## Lysinamide

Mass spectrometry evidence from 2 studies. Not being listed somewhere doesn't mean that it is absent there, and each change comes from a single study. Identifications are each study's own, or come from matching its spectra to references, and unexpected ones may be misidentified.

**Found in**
- cecum (Mus musculus)  1 study
- cecum (Mus musculus with microbial community)  1 study
- cecal contents (Mus musculus)  1 study

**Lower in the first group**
- fiber-rich vs fiber-free diet, both colonized with 14SM [cecal contents of BALB/c mice colonized with a 14-member synthetic human gut microbiota]: 1.9× (n=4)